Protein abundance in mock-infected human HFFF-TERT fibroblasts (rows 1–390 of 7022)

This is the whole-cell proteome of telomerase-immortalized human fetal foreskin fibroblasts. The cells were mock infected as the uninfected reference for a vaccinia virus experiment and harvested alongside infected cultures at 12 h.

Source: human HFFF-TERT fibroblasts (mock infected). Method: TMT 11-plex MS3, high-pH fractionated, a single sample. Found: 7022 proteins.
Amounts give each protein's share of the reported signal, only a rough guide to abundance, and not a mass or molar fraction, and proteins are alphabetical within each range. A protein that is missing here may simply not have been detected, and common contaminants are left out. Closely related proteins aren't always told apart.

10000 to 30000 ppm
  AHNAK

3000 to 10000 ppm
  COL1A1
  DYNC1H1
  FLNA
  FN1
  MYH9
  PLEC
  VCL
  VIM

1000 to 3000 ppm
  AARS1
  ACLY
  ACTB
  ACTN1
  ACTN4
  ALDOA
  ANXA5
  ANXA6
  CALD1
  CALR
  CAP1
  CAST
  CAVIN1
  CCT5
  CFL2
  CLTC
  COL12A1
  COL1A2
  COL6A3
  DST
  EEA1
  EEF1A1P5
  EEF1A2
  EEF2
  EHD2
  EIF3A
  ENO1
  EPRS1
  FASN
  FLNB
  GAPDH
  GOLGB1
  H4C1
  HDLBP
  HNRNPA2B1
  HNRNPM
  HSP90AA1
  HSP90AB1
  HSP90B1
  HSPA4
  HSPA5
  HSPA8
  HSPA9
  ILF3
  IQGAP1
  LDHA
  LGALS1
  LIMA1
  LMNA
  LMO7
  LRP1
  MACF1
  MAP1B
  MAP4
  MSN
  MYH10
  MYLK
  MYOF
  NCL
  NES
  NUMA1
  P4HB
  PDIA3
  PDIA4
  PGK1
  PKM
  PLS3
  PRKDC
  RANBP2
  RRBP1
  SEPTIN9
  SPTAN1
  SPTBN1
  STIP1
  TAGLN
  TAGLN2
  THBS1
  TLN1
  TPI1
  TPM3
  TPM4
  TPR
  TUBA1B
  TUBB3
  TUBB4B
  UTRN

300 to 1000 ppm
  ACTR2
  ACTR3
  ADAR
  ADH5
  AKR1B1
  ALDH1L2
  ANPEP
  ANXA1
  ANXA2
  AP2A1
  AP2B1
  AP3B1
  ARCN1
  ASPH
  ATIC
  ATP2A2
  ATP2B1
  ATP5F1A
  ATP5F1B
  BASP1
  BCAP31
  BZW1
  CAD
  CALU
  CAND1
  CANX
  CAPN2
  CAV1
  CCT2
  CCT3
  CCT4
  CCT6A
  CCT7
  CCT8
  CDC37
  CFL1
  CHD4
  CKAP4
  CKAP5
  CLIC1
  CLIC4
  CLIP1
  CNN1
  CNN2
  CNN3
  COL3A1
  COL5A1
  COL5A2
  COL6A1
  COL6A2
  COPA
  COPB1
  COPB2
  COPG1
  CORO1C
  CSDE1
  CSPG4
  CTNNA1
  CTNND1
  CTTN
  CUL4B
  DCTN1
  DDB1
  DDX1
  DDX17
  DDX3X
  DHX9
  DIAPH1
  DPYSL2
  DPYSL3
  DSTN
  DYNC1LI1
  ECPAS
  EEF1D
  EEF1G
  EIF2S2
  EIF3B
  EIF3CL
  EIF3D
  EIF4B
  EIF4G1
  EIF4G2
  EIF5B
  EPB41L2
  EZR
  FAT1
  FBN1
  FBN2
  FERMT2
  FHL1
  FHL2
  FKBP10
  FKBP4
  FLII
  FSCN1
  G6PD
  GANAB
  GARS1
  GCN1
  GDI1
  GDI2
  GFPT1
  GLUD1
  GOLGA3
  GOLGA4
  GSN
  GSPT1
  GSTP1
  H2BC18
  H3C1
  HK1
  HMGB1
  HNRNPA1
  HNRNPA3
  HNRNPDL
  HNRNPK
  HNRNPL
  HNRNPR
  HNRNPU
  HNRNPUL2
  HSPA1B
  HSPA2
  HSPB1
  HSPD1
  HSPG2
  HSPH1
  HUWE1
  HYOU1
  IARS1
  IDH1
  IGF2R
  ILK
  IMMT
  IPO5
  ITGA1
  ITGAV
  ITGB1
  KHSRP
  KIF5B
  KLC1
  KTN1
  LAMC1
  LARS1
  LASP1
  LDHB
  LMNB1
  LMNB2
  LMOD1
  LRPPRC
  LRRFIP1
  LUZP1
  MAP1A
  MARCKS
  MDH2
  MKI67
  MPRIP
  MTDH
  MTHFD1
  MVP
  MYH11
  MYL12B
  MYO1B
  MYO1C
  NAA15
  NAP1L1
  NASP
  NEXN
  NME2
  NONO
  NPM1
  NSF
  NUDC
  P4HA1
  P4HA2
  PA2G4
  PABPC1
  PABPC4
  PALLD
  PALM2AKAP2
  PARP1
  PCNA
  PDCD6IP
  PDLIM1
  PDLIM7
  PFKL
  PFKP
  PFN1
  PGAM1
  PGM1
  PHGDH
  PLIN3
  PLOD2
  PPIA
  PPIB
  PPME1
  PPP1R12A
  PRDX1
  PRDX6
  PRKCSH
  PRPF8
  PRRC2C
  PSMC3
  PSMD1
  PSMD12
  PSMD2
  PYGB
  RACK1
  RAI14
  RARS1
  RDX
  ROCK1
  ROCK2
  RPL21
  RPL3
  RPL4
  RPL5
  RPL6
  RPL7A
  RPL8
  RPLP0
  RPN1
  RPS16
  RPS2
  RPS3
  RPS3A
  RPS9
  RSU1
  RTCB
  SEC31A
  SEPTIN2
  SEPTIN7
  SERBP1
  SERPINH1
  SF3A1
  SF3B1
  SFPQ
  SLK
  SMC1A
  SMC4
  SND1
  SNRNP200
  SSB
  STAT1
  STK10
  SUPT16H
  SWAP70
  SYNCRIP
  SYNE1
  SYNPO2
  TALDO1
  TARS1
  TCOF1
  TCP1
  TFRC
  TGM2
  THRAP3
  TJP1
  TKT
  TLN2
  TNC
  TNKS1BP1
  TNPO1
  TOP1
  TOP2B
  TP53BP1
  TPM1
  TRIM28
  TRIO
  TUFM
  UACA
  UBA1
  UBA6
  UBC
  UBR4
  UCHL1
  UGDH
  UGGT1
  UGP2
  UPF1
  USO1
  USP5
  USP9X
  VCP
  VDAC1
  WARS1
  WDR1
  XRCC5
  XRCC6
  YARS1
  YWHAE
  YWHAG
  YWHAH
  YWHAQ
  YWHAZ
  ZYX

The most abundant proteins are cytoskeletal and matrix components typical of fibroblasts: AHNAK, non-muscle myosin-9, filamin A, plectin, vimentin, fibronectin, and type I and VI collagens. Elongation factor 1-alpha appears under a pseudogene name, because its peptides are shared between closely related genes.